Rattus norvegicus 3-hydroxyisobutyryl-CoA hydrolase, mitochondrial (Hibch)

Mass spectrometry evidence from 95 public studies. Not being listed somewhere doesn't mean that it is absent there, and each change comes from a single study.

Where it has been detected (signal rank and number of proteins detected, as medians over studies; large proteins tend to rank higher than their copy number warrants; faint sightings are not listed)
• atrial cardiomyocytes  rank 94 of 4400 (1 study)
• left ventricle  rank 290 of 5400 (1 study)
• right ventricle  rank 280 of 3200 (2 studies, 260 to 300)
• heart left ventricle  rank 350 of 3300 (5 studies, 290 to 670)
• left atrium  rank 500 of 5600 (1 study)
• right atrium  rank 520 of 5700 (1 study)
• heart  rank 390 of 2100 (14 studies, middle half 340 to 550)
• heart ventricle  rank 480 of 2100 (1 study)
• kidney tubules  rank 880 of 5900 (1 study)
• spinal cord  rank 1100 of 5500 (4 studies, 64 to 2000)
• liver  rank 820 of 3000 (14 studies, middle half 700 to 1000)
• medial prefrontal cortex  rank 1100 of 4500 (1 study)
• lateral septum  rank 1000 of 3800 (1 study)
• Sertoli cells  rank 1100 of 4400 (1 study)
• neurointermediate lobe of pituitary  rank 1500 of 7400 (2 studies, 1200 to 1800)
• glomerulus  rank 1400 of 6200 (1 study)
• cerebellar white matter  rank 1200 of 4900 (1 study)
• cultured neuronal cells  rank 1400 of 6300 (1 study)
• spermatocytes  rank 1200 of 4300 (1 study)
• primary hepatocytes  rank 870 of 2200 (1 study)
• cardiomyocyte-neuron co-culture  rank 940 of 2500 (1 study)
• cochlea  rank 880 of 2000 (1 study)
• R28 cells  rank 1300 of 4200 (1 study)
• cerebellum molecular layer  rank 1500 of 5100 (1 study)
• spermatids  rank 1300 of 4200 (1 study)
• nucleus accumbens  rank 1600 of 5900 (2 studies, 1600 to 1700)
• hippocampus  rank 1500 of 4400 (9 studies, middle half 1400 to 1700)
• kidney  rank 1400 of 4000 (6 studies, 1000 to 2700)
• plantaris muscle  rank 740 of 1100 (1 study)
• muscle  rank 910 of 1400 (1 study)
• medial amygdala  rank 1600 of 4500 (1 study)
• neocortex  rank 1400 of 3300 (1 study)
• skeletal muscle  rank 1000 of 1700 (1 study)
• frontal cortex  rank 2000 of 5800 (2 studies, 1700 to 2200)
• cerebral cortex  rank 1600 of 3900 (1 study)
• cardiomyocytes  rank 1600 of 3500 (4 studies, 640 to 1800)
• brain  rank 1500 of 3100 (8 studies, middle half 1300 to 1700)
• oligodendrocyte precursor cells  rank 1600 of 3400 (1 study)
• ovary  rank 1400 of 2400 (1 study)
• cortical neurons  rank 2300 of 4700 (1 study)
• INS-1E cells  rank 3400 of 10000 (1 study)
• lung  rank 3100 of 7600 (2 studies, 2600 to 3500)
• NR8383 cells  rank 2700 of 6000 (1 study)
• testis  rank 2000 of 3000 (4 studies, 1700 to 3200)
• INS-1 cells  rank 2700 of 5000 (1 study)
• prostate  rank 2300 of 3900 (1 study)
• thymus  rank 2400 of 3800 (1 study)
• trigeminal ganglion  rank 2700 of 4800 (1 study)
• bone marrow mesenchymal stromal cells  rank 3400 of 7300 (1 study)
• primitive heart tube  rank 3500 of 7100 (1 study)
• PC12 cells  rank 2600 of 3900 (1 study)
• submandibular gland  rank 2900 of 4700 (1 study)
• heart primordium  rank 3700 of 7200 (1 study)

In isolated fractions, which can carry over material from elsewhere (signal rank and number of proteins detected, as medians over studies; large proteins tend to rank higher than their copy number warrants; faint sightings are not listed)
• prefrontal cortex, cytosol  rank 320 of 1200 (2 studies)
• prefrontal cortex, synaptosomes  rank 450 of 1800 (1 study)
• frontal cortex, synaptosomes  rank 1200 of 6700 (1 study)
• INS-1E cells, membranes  rank 2500 of 9300 (1 study)

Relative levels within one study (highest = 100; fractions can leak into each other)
• left ventricle 100, right ventricle 85, left atrium 36, right atrium 33
• heart 100, liver 80, kidney 37, skeletal muscle 37, down to spleen 6
• kidney 100, skeletal muscle 49, testis 43, lung 33
• fractions of INS-1E cells: membranes 100, whole 74, cytoplasm 24, nucleus 19

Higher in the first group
• angiotumoroid (tumor cells plus microvascular fragments) vs tumor cell spheroid [angiotumoroids of primary rat breast tumor cells co-cultured with adipose-derived microvascular fragments in low-attachment culture vs spheroids of primary rat breast tumor cells grown in low-attachment culture]: 1.7× (n=4)
• 7-day myotubes vs undifferentiated myoblasts [membrane-enriched fraction of rat L6 myoblast cell line differentiated into myotubes]: 1.7× (n=3)
• ATG5 knockout vs wild type [rat PC12 cells (total cell lysate)]: 4.5× (n=3)

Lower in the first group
• bile acid diet (1% w/w, 10 days) vs control diet [colonic epithelial cells isolated from male Wistar Munich rats]: 1.3× (n=5)
• Tbx18 transduction vs GFP transduction [neonatal rat ventricular myocytes in culture]: 1.4× (n=5)

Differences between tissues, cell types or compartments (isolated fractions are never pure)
• brain vs liver [Rattus norvegicus]: 1.9× lower (n=3)
• cytoplasm vs total lysate [Rattus norvegicus INS-1E cells]: 3.6× lower (n=3)
• nucleus vs total lysate [Rattus norvegicus INS-1E cells]: 4× lower (n=3)
• kidney vs lung [Rattus norvegicus]: 3.7× higher (n=8, technical repeats)
• kidney vs liver [Rattus norvegicus]: 1.7× lower (n=3)
• tubules vs glomeruli, after ex vivo perifusion [Rattus norvegicus]: 2.5× higher (n=3)
• left atrium vs left ventricle [heart tissue of rats]: 2.6× lower (n=3)
• liver vs brain [Rattus norvegicus]: 2.8× higher (n=8, technical repeats)
• lung vs kidney [Rattus norvegicus]: 3.3× lower (n=4)
• right atrium vs right ventricle [heart tissue of rats]: 2.6× lower (n=3)
• skeletal muscle vs heart [Rattus norvegicus]: 2.2× lower (n=8, technical repeats)
• leg muscle vs kidney [Rattus norvegicus]: 1.9× lower (n=4)
• testis vs liver, both fresh frozen [Rattus norvegicus]: 1.7× lower (n=4)
• testis vs kidney [Rattus norvegicus]: 2.3× lower (n=4)
• testis vs liver [Rattus norvegicus]: 2.6× lower (n=3)